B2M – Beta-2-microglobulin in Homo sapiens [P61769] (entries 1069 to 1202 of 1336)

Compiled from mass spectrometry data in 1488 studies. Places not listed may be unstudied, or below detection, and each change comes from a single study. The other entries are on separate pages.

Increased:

  human HaCaT keratinocytes | TNF-α (10 ng/ml) vs untreated | 3.5-fold (n=6)
  human HAP1 cells | USP18 knockout vs wild type, both treated with IFN | 3.1-fold (n=3)
  human HAP1 cells | IFNα2a vs untreated, in USP18 knockout | 9.9-fold (n=3)
  human HAP1 wild-type cells | IFNγ vs untreated | 3.7-fold (n=3)
  human HAP1 TAP2 knockout cells | IFNγ vs untreated, in TAP2 knockout cells | 2.6-fold (n=3)
  human HEK293 cells | MRPS27 knockout vs wild type | 1.7-fold (n=4)
  human HEK293 cells | AOX expression in COX6B1 knockout vs COX6B1 knockout | 1.7-fold (n=3)
  human HEK293T cells | chronic heat stress 39 °C for 1 day vs 37 °C, wild type | 1.8-fold (n=3)
  human HEK293T cells | chronic heat stress 39 °C for 4 days vs 37 °C, wild type | 2.7-fold (n=3)
  human HEK293T cells | chronic heat stress 39 °C for 4 days vs 37 °C, Hsp90α knockout | 1.6-fold (n=3)
  3D spheroids of primary human hepatocytes | serum-free substitute vs fetal bovine serum at seeding, 1 week culture | 1.5-fold (n=4)
  human HepG2 cells | simvastatin (25 µM, 48 h) vs vehicle control | 2.8-fold (n=3, technical repeats)
  human embryonic stem cell-derived skeletal muscle myotubes (GENEA016 line) differentiated in culture | testosterone, follistatin and myokine cocktail combined vs untreated | 1.6-fold (n=3)
  human HFF-1 foreskin fibroblasts | HCMV infection (48 h) vs mock, in wild-type cells | 2.8-fold (n=4)
  human HFF-1 foreskin fibroblasts | HCMV infection (72 h) vs mock, in wild-type cells | 2.4-fold (n=4)
  human HFF-1 foreskin fibroblasts | HCMV infection (48 h) vs mock, in ZAP knockout cells | 2.7-fold (n=4)
  human HFF-1 foreskin fibroblasts | HCMV infection (72 h) vs mock, in ZAP knockout cells | 2.7-fold (n=4)
  human HT-1080 fibrosarcoma cells | RSL3 vs vehicle (DMSO) | 1.6-fold (n=3)
  human HT-1080 cells | PSTK knockout vs wild type, both treated with BSO | 1.5-fold (n=5)
  ionizing radiation-induced senescent human hTERT RPE-1 cells | PRDX6 siRNA vs non-targeting siRNA, in senescent cells | 2.1-fold (n=8)
  human Huh7 hepatoma cells | 10 mM FAC with copper vs untreated | 1.6-fold (n=4)
  cultured human umbilical vein endothelial cells | interferon gamma vs untreated | 5.1-fold (n=3)
  induced hepatocytes differentiated from human iPSCs in culture vs human induced pluripotent stem cells | induced hepatocytes vs iPSCs, both control | 2.9-fold (n=5)
  H9 human embryonic stem cells differentiating into induced neurons by NGN2 induction | day 1 vs day 0 of neuronal differentiation | 2.1-fold (n=2)
  H9 human embryonic stem cells differentiating into induced neurons by NGN2 induction | day 2 vs day 0 of neuronal differentiation | 1.6-fold (n=2)
  human iPSC-derived NGN2-induced glial-free excitatory neurons (igNeurons) differentiated from iPSCs | day 40 neurons vs undifferentiated iPSCs | 2.8-fold (n=3)
  infrarenal abdominal aorta tissue from human adults | aneurysm tissue without thrombus vs control aorta | 2.3-fold (n=5)
  small extracellular vesicles from the supernatant of human iPSC-derived astrocytes | TNFα and IL-1β stimulation (14 days) vs unstimulated | 3.4-fold (n=5)
  decellularized extracellular matrix deposited by iPSC-derived cardiac fibroblasts | pro-fibrotic conditions (no bFGF, higher seeding density) vs control (bFGF) | 2.7-fold (n=3)
  human iPSC-derived cardiomyocytes | day 60 vs day 5 of maturation, wild type | 2.6-fold (n=3)
  human iPSC-derived cardiomyocytes | day 60 vs day 5 of maturation, cTnC D65A mutant | 3.7-fold (n=3)
  human induced pluripotent stem cells differentiated into keratinocytes in culture | day 17 of differentiation vs day 0 | 1.5-fold (n=5)
  human induced pluripotent stem cells differentiated into keratinocytes in culture | passage 0 vs day 17 of differentiation | 3.9-fold (n=5)
  macrophages differentiated from human induced pluripotent stem cells | IFNγ plus LPS (48 h) vs untreated | 4.2-fold (n=3)
  macrophages differentiated from human induced pluripotent stem cells | IFNγ plus LPS vs IL-4 (48 h) | 3.9-fold (n=3)
  human jejunal enteroids derived from adult stem cells | basal-out suspension culture vs Matrigel culture, both in differentiation medium for 6 days | 1.8-fold (n=4)
  human K029A melanoma cells | pitavastatin (24 h) vs DMSO, in BRAF-inhibitor resistant cells | 1.8-fold (n=3)
  chronically BRAF-inhibitor adapted human K029A melanoma cells | pitavastatin (24 h) vs DMSO, in LacZ-expressing cells | 1.3-fold (n=3)
  human K562 cells with SNORD98 gene inactivated | PMA vs untreated, in SNORD98-inactivated cells | 1.5-fold (n=4)
  human K562 leukemia cells | CDS2 knockout vs control sgRNA | 2.6-fold (n=4)
  lysosomes isolated by Lyso-IP from human K562 CRISPRi cells (total lysosomal extract) | ATP6V1E1 knockdown vs non-targeting control | 2.9-fold (n=3)
  formalin-fixed paraffin-embedded kidney transplant biopsies from patients | polyomavirus BK nephropathy vs stable graft function control | quantified only in BK nephropathy (n=5, technical repeats)
  cultured human kidney endothelial cells | interferon gamma vs untreated | 4.3-fold (n=3)
  culture medium of human kidney PDGFRβ+ mesenchymal cells | TGF-β1 (48 h) vs untreated | 1.5-fold (n=3)
  left ventricular myocardial tissue of human adults | aortic valve stenosis vs mitral valve regurgitation | 1.8-fold (n=17)
  RIPA-soluble protein fraction of human liver tissue | severe alcohol-related hepatitis vs healthy liver | 2-fold (n=11)
  RIPA-insoluble protein fraction of human liver tissue | severe alcohol-related hepatitis vs healthy liver | 2.6-fold (n=11)
  liver tissue of adults | autoimmune hepatitis vs metabolic dysfunction-associated steatotic liver disease | 1.7-fold (n=15)
  cultured human liver endothelial cells | interferon gamma vs untreated | 3.2-fold (n=3)
  human LNCaP cells grown in charcoal-stripped serum medium | 10 nM R1881 vs ethanol vehicle | 4.8-fold (n=3)
  membrane proteins from human lung adenocarcinoma cell lines | CL1-5 cell line vs CL1-0 cell line | 1.8-fold (n=3)
  cultured human lung endothelial cells | interferon gamma vs untreated | 4.3-fold (n=3)
  laser-microdissected cells from FFPE lymph node tissue of a patient with composite lymphoma | classical Hodgkin lymphoma cells vs germinal centre B cells | 2.9-fold (n=4, technical repeats)
  laser-microdissected cells from FFPE lymph node tissue of a patient with composite lymphoma | classical Hodgkin lymphoma cells vs small lymphocytic lymphoma cells | 4.3-fold (n=4, technical repeats)
  monocyte-derived myeloid cells from healthy human blood donors vs monocytes from healthy human blood donors | M1 macrophages vs monocytes | 1.9-fold (n=3)
  monocyte-derived myeloid cells from healthy human blood donors vs monocytes from healthy human blood donors | M2 macrophages vs monocytes | 1.9-fold (n=3)
  human MDA-MB-231 breast cancer cells | NEDD4 siRNA knockdown vs control siRNA | 1.3-fold (n=3)
  human MDA-MB-231 breast cancer cells | palbociclib (7 days) vs DMSO, in serum-containing medium | 1.9-fold (n=2)
  human MDA-MB-231 breast cancer cells | palbociclib (7 days) vs DMSO, serum-free medium for the last 24 h | 1.6-fold (n=3)
  human MDA-MB-231 breast cancer cells vs human MCF-10A breast epithelial cells | MDA-MB-231 triple-negative breast cancer cells vs non-tumorigenic MCF-10A cells | 2-fold (n=9)
  human MDA-MB-231 triple-negative breast cancer cells | radioresistant vs parental (radiosensitive) | 1.8-fold (n=3)
  WHO grade I meningioma tumour tissue from patients | formalin-fixed paraffin-embedded vs fresh frozen preservation | 4.8-fold (n=8)
  CD14+ monocytes purified from human peripheral blood and cultured 4 h in RPMI with 5% FCS | LPS (100 ng/ml, 4 h) vs unstimulated | 1.9-fold (n=5)
  human NCI-H1944 lung adenocarcinoma cells | IFN-γ (24 h) vs no IFN-γ, both with negative control siRNA | 1.6-fold (n=3)
  human NCI-H1944 lung adenocarcinoma cells | IFN-γ (48 h) vs no IFN-γ, both with negative control siRNA | 2-fold (n=3)
  human NCI-H1944 lung adenocarcinoma cells | IFN-γ (24 h) vs no IFN-γ, both with PTP4A1 siRNA | 1.6-fold (n=3)
  human NCI-H1944 lung adenocarcinoma cells | IFN-γ (48 h) vs no IFN-γ, both with PTP4A1 siRNA | 2.5-fold (n=3)
  human N/TERT keratinocytes grown on fibronectin-coated dishes for 96 h | HPV8 E7 expression vs empty vector | 1.7-fold (n=6)
  human OCI-Ly18 diffuse large B cell lymphoma cells | EZH2 inhibitor vs DMSO | 1.6-fold (n=4)
  human OCI-Ly8 diffuse large B cell lymphoma cells | DOT1L inhibitor plus EZH2 inhibitor vs DMSO | 1.7-fold (n=4)
  human OV81.2 ovarian cancer cells | wheldone (1 µM, 24 h) vs DMSO | 1.5-fold (n=3)
  human high-grade serous ovarian cancer cells | MEK inhibitor (72 h) vs DMSO | 1.9-fold (n=3)
  formalin-fixed paraffin-embedded pancreas tissue from people | acinar cell carcinoma vs normal | 4.2-fold (n=9)
  formalin-fixed paraffin-embedded pancreas tissue from people | pancreatic ductal adenocarcinoma vs normal | 3.3-fold (n=9)
  human pancreatic ductal adenocarcinoma cells | sotorasib (5 days) vs DMSO | 1.9-fold (n=3)
  human pancreatic ductal adenocarcinoma cells | JWJ-01-306 (5 days) vs DMSO | 1.5-fold (n=3)
  pancreatic cells differentiated in vitro from human embryonic stem cell line HUES8 | day 59 duct-like organoids vs day 13 pancreatic progenitors | 2.8-fold (n=3)
  patient-derived glioblastoma cell lines grown as neurospheres | CHI3L1 overexpression vs empty vector | 1.5-fold (n=5)
  human PaTu-8902 pancreatic cancer cells | 500 nM brequinar (7 days) vs DMSO | 2.4-fold (n=3)
  human PaTu-8902 pancreatic cancer cells | 5 uM brequinar (7 days) vs DMSO | 1.9-fold (n=3)
  human PaTu-8988T pancreatic cancer cells | 5 uM brequinar (24 h) vs DMSO | 1.4-fold (n=3)
  human PC3 prostate cancer cells vs human RWPE-1 benign prostate epithelial cells | PC3 prostate cancer cells vs benign RWPE-1 cells, both in MEM | 1.6-fold (n=3)
  conditioned medium of placenta-derived mesenchymal stromal cells from human donors | IL-1β priming vs unprimed | 2.4-fold (n=3)
  laser-microdissected cells from formalin-fixed prostate tissue of a patient with signet ring cell carcinoma | signet ring carcinoma cells vs non-cancerous epithelial cells | 2.6-fold (n=3)
  human ReNcell neural stem cells differentiated into neurons | day 8 vs day 0 of neuronal induction, 2D culture | 1.5-fold (n=2)
  human RPE1 cells arrested in G1 with palbociclib | palbociclib alone (enlarged) vs palbociclib plus Torin1 for 6 days | 1.7-fold (n=3)
  saliva of adults with stage III grade C periodontitis | 1 month after non-surgical periodontal treatment vs before treatment | 1.8-fold (n=10)
  saliva of adults with stage III grade C periodontitis | 6 months after non-surgical periodontal treatment vs before treatment | 1.8-fold (n=10)
  in vitro differentiated human SGBS adipocytes | rosiglitazone vs DMSO (8 days) | 1.6-fold (n=3)
  in vitro differentiated human SGBS adipocytes | 10 µM TBBPA vs DMSO (8 days) | 1.8-fold (n=4)
  human SH-SY5Y neuroblastoma cells | FT671 vs DMSO, undifferentiated | 2.5-fold (n=3)
  human SH-SY5Y neuroblastoma cells | retinoic acid in 10% FBS for 6 days vs undifferentiated | 3-fold (n=3)
  human SH-SY5Y neuroblastoma cells | retinoic acid then retinoic acid plus TPA in 10% FBS for 6 days vs undifferentiated | 4.5-fold (n=3)
  human SH-SY5Y neuroblastoma cells | retinoic acid in 3% FBS for 6 days vs undifferentiated | 2.2-fold (n=3)
  human SH-SY5Y neuroblastoma cells | retinoic acid then retinoic acid plus TPA in 3% FBS for 6 days vs undifferentiated | 3.5-fold (n=3)
  human SH-SY5Y neuroblastoma cells | differentiation for 10 days vs undifferentiated, wild type | 2.2-fold (n=3)
  human SK-HEP-1 hepatocellular carcinoma cells | 3D culture vs 2D culture | 1.6-fold (n=4)
  human SK-MEL-2 melanoma cells | CDS2 knockout vs control sgRNA | 1.9-fold (n=4)
  human SNU-C5 colorectal cancer cells | IFNγ priming vs no priming, both infected with EPEC-0 for 2 h | 2.9-fold (n=2)
  sputum of adults and adolescents | primary ciliary dyskinesia vs cystic fibrosis before therapy | 2.7-fold (n=29)
  human SW1222 colorectal cancer cells | hypoxia vs normoxia, both at pH 6.4 | 1.7-fold (n=3)
  PMA-differentiated human THP-1 cells expressing dCas9-KRAB (CRISPRi) | LPS (100 ng/ml, 8 h) vs unstimulated | 2.1-fold (n=6)
  serum-free conditioned medium from PMA-differentiated human THP-1 macrophages | M1 polarisation (IFN-γ and LPS) vs unpolarised M0 | 2.5-fold (n=3)
  PMA-differentiated human THP-1 macrophages | LPS + IFNγ (48 h) vs PBS control | 3.7-fold (n=4)
  PMA-differentiated human THP-1 macrophages vs human THP-1 cells | PMA-differentiated M0 macrophages vs undifferentiated THP-1 monocytes | 1.6-fold (n=3)
  PMA-differentiated human THP-1 macrophages | M1-like polarization (IFN-gamma + LPS) vs M0 macrophages | 2.6-fold (n=3)
  human TOV-112D ovarian cancer cells treated with transfection reagent | tRNALeu(TAA) transfection vs no tRNA, both with 100 nM camptothecin | 5.3-fold (n=3)
  human naive pluripotent stem cells differentiated in 2D culture toward trophectoderm | 2% DMSO vs N2B27 medium without DMSO | 2.4-fold
  trophoblast organoids derived from human trophoblast stem cells | BAP1 overexpression vs control | 2-fold (n=3)
  human U251 glioblastoma cells under continuous temozolomide treatment | temozolomide for 6 days vs untreated | 1.5-fold (n=5)
  human U251 glioblastoma cells under continuous temozolomide treatment | temozolomide for 10 days vs untreated | 1.8-fold (n=5)
  extracellular vesicles from human U266 multiple myeloma cells vs extracellular vesicles from human MM.1s multiple myeloma cells | U266 EVs vs MM.1s EVs | 2.2-fold (n=3)
  human U-2 OS osteosarcoma cells | IFN-γ (24 h) vs untreated control at 24 h | 9.7-fold (n=3)
  human U937 promonocytic cells | prostratin vs untreated | 1.6-fold (n=3)
  urine of adult people | CKD stage 5 vs healthy controls | 7.8-fold (n=6)
  urine of adult people | CKD stage 5 vs CKD stage 1 | 14-fold (n=9)
  urine of people in living kidney transplantation | recipients 4 weeks after transplantation vs donors before transplantation | 9.2-fold (n=23)
  human VCaP prostate cancer cells after 2 days in hormone-deprived medium | 1 nM R1881 for 14 h vs DMSO | 3.4-fold (n=3)
  human VCaP prostate cancer cells after 2 days in hormone-deprived medium | 1 nM R1881 for 28 h vs DMSO | 3.1-fold (n=3)
  tissue-engineered human veins | reconditioning with whole blood vs decellularized | 6.7-fold (n=15)

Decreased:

  human 22Rv1 prostate cancer cells vs human RWPE-1 benign prostate epithelial cells | 22Rv1 prostate cancer cells vs benign RWPE-1 cells, both in MEM | 2.3-fold (n=3)
  human A549 lung carcinoma cells (lysate) | actinomycin D + nutlin-3a vs untreated | 2-fold (n=3)
  human A549 lung epithelial cells | A. baumannii outer membrane vesicles (100 μg/ml, 3 h) vs PBS | 1.9-fold (n=5)
  human A549-ACE2 cells | SARS-CoV-2 infection (24 h) vs uninfected | 1.4-fold (n=2)
  primary human brain astrocytes cultured from healthy cortical tissue | HIV-1 and SARS-CoV-2 co-infection vs mock | 1.7-fold (n=3)
  blood plasma of children | MIS-C fully recovered vs MIS-C acute stage | 4.1-fold (n=8)
  concentrated conditioned medium of human bone marrow-derived multipotent stromal cells cultured in serum-free medium | CHIR99021 vs untreated | 1.5-fold (n=4)
  surgically resected breast tissue from patients with triple-negative breast cancer | triple-negative breast tumor vs matched adjacent non-tumor tissue | 1.5-fold (n=9)
  human Calu-3 cells | SARS-CoV-2 infection (24 h) vs mock | 1.5-fold (n=3)
  cerebrospinal fluid from human donors | 1% blood spike-in vs no blood | 2.8-fold (n=4)
  cerebrospinal fluid from human patients | subarachnoid hemorrhage vs control | 2.3-fold (n=4)
  human CHLA-10 Ewing sarcoma cells with doxycycline-inducible EWSR1-FLI1 shRNA | doxycycline-induced EWSR1-FLI1 knockdown vs untreated | 2.8-fold (n=3)
  secreted proteins in serum-free culture supernatant of primary human dermal fibroblasts | P2 + P5 peptides vs untreated | 1.9-fold (n=3)
  embryoid bodies differentiated from human hi12 iPSCs vs human hi12 induced pluripotent stem cells | embryoid bodies vs iPSCs | 1.3-fold (n=3)